**Serine protease 57 (PRSS57), Homo sapiens [Q6UWY2]**

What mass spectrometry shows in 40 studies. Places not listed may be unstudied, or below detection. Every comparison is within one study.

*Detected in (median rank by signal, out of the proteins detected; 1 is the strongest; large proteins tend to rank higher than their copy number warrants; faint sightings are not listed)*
peripheral blood leukocytes [rank 190 of 4100 (1 study)]
vertebral bone marrow [rank 280 of 760 (1 study)]
AML cells [rank 750 of 5400 (2 studies, 480 to 1000)]
sputum [rank 520 of 2200 (2 studies, 410 to 630)]
peripheral blood AML blasts [rank 930 of 5500 (1 study)]
AML blasts [rank 960 of 5800 (2 studies, 780 to 1100)]
EOL-1 cells [rank 1000 of 5900 (1 study)]
blood neutrophils [rank 840 of 3800 (9 studies, middle half 780 to 950)]
MOLM-13 cells [rank 1300 of 7600 (2 studies, 1100 to 1500)]
peripheral blood leukemia cells [rank 1200 of 5600 (3 studies, 970 to 1200)]
leukemic stem/progenitor cells [rank 1700 of 7800 (1 study)]
CD34+ bone marrow cells [rank 1300 of 4100 (1 study)]
low-density neutrophils [rank 1100 of 3200 (1 study)]
acute myeloid leukemia cells [rank 1300 of 4300 (1 study)]
saliva (microbial community with Homo sapiens) [rank 790 of 1400 (1 study)]
bone marrow leukemic blasts [rank 1000 of 2200 (1 study)]
pelvis [rank 1800 of 5400 (1 study)]
neutrophils [rank 1600 of 3900 (2 studies, 600 to 2500)]
bone marrow [rank 1300 of 1900 (1 study)]
MV4-11 cells [rank 2700 of 6700 (5 studies, 1500 to 3400)]
vertebra [rank 2700 of 5700 (1 study)]
TEX cells [rank 3000 of 6800 (1 study)]
Kasumi-1 cells [rank 2500 of 4500 (3 studies, 2400 to 2700)]
KG-1 cells [rank 3000 of 6000 (1 study)]
skull [rank 2600 of 4200 (2 studies, 2200 to 3000)]
vertebra bone marrow [rank 3100 of 5400 (1 study)]
NB4 cells [rank 3300 of 6000 (1 study)]
mobilized peripheral blood CD34+ cells [rank 3900 of 8300 (1 study)]
pelvis bone marrow [rank 3400 of 5500 (1 study)]
HL-60 cells [rank 3600 of 5700 (1 study)]
ML-2 cells [rank 3600 of 5800 (1 study)]
OCI-AML5 cells [rank 3600 of 5900 (1 study)]
Mono-Mac-6 cells [rank 3800 of 6000 (1 study)]

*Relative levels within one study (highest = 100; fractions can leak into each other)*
EOL-1 cells 100, MOLM-13 cells 64, MM1 cells 32, Kasumi-1 cells 28, down to UT-7 cells 1
BE-13 cells 100, Kasumi-10 cells 93, TALL-104 cells 89, PEER cells 58, down to KARPAS-45 cells 2
pelvis 100, vertebra 48, skull 44

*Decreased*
wild-type COX4I1 cDNA vs empty vector — mitochondria isolated from COX4I1-knockout human MOLM-13 leukemia cells — 1.6× (n=3)
ELX/TEZ/IVA treatment vs baseline before treatment — sputum of people with cystic fibrosis — 1.6× (n=23)
PMA-differentiated M0 macrophages vs undifferentiated THP-1 monocytes — PMA-differentiated human THP-1 macrophages vs human THP-1 cells — quantified only in THP-1 monocytes (n=3)

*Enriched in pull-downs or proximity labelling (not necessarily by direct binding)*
HA-AURORA A pull-down vs empty vector control — anti-HA immunoprecipitates from thymidine-synchronized S-phase human MV4-11 cells — quantified only in AURKA bait (n=2)

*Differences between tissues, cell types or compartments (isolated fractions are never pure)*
skull vs pelvis — Homo sapiens — 1.8× lower (n=15)